Caenorhabditis elegans CELE_F55C10.5, Protein phosphatase 1 regulatory subunit 14B

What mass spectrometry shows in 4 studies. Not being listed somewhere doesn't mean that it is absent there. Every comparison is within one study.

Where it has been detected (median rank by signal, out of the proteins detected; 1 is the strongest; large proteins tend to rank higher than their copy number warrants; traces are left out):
whole animal	#3400 of 6000 (1 study)

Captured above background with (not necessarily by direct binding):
streptavidin pull-downs of biotinylated proteins from whole Caenorhabditis elegans animals; DAF-16::TurboID pull-down vs control line pull-down, wild-type background: quantified only in DAF-16 wild type (n=3)
streptavidin pull-downs of biotinylated proteins from whole Caenorhabditis elegans animals; DAF-16::TurboID pull-down in daf-2(e1370) vs control line pull-down: quantified only in DAF-16 daf-2 (n=3)
TurboID proximity-labelling pull-downs from adult Caenorhabditis elegans; TurboID::NPP-14 pull-down vs TurboID::PIE-1 3'UTR control: 6.9-fold (n=3)
streptavidin pull-downs of biotinylated proteins from whole L4/young adult Caenorhabditis elegans MP3 strain; SUTU-7::TurboID pull-down vs SEC-61.B TurboID control: 2.5-fold (n=3)